# Pseudomonas putida bkdAA – 2-oxoisovalerate dehydrogenase subunit alpha [Q88EQ2]

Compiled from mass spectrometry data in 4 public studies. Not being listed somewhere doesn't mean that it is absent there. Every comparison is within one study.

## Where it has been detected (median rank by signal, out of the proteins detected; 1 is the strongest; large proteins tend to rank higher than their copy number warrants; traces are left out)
cultured cells  rank 1000 of 2600 (4 studies, 300 to 1300)

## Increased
rhamnolipid-producing Pseudomonas putida JAG1 (KT2440 derivative) cells grown in M9 mineral medium | acetate vs glucose as sole carbon source | 1.9-fold (n=5)

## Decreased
Pseudomonas putida KT2440 cells in early exponential growth | 30 mM NaF vs no NaF in PP_3125 deletion | 1.6-fold (n=3)
Pseudomonas putida KT2440 cells | 0.5 uM PQQ vs DMSO, start-phase culture | 5.5-fold (n=4)
Pseudomonas putida KT2440 cells | 50 uM PQQ vs DMSO, start-phase culture | 10-fold (n=4)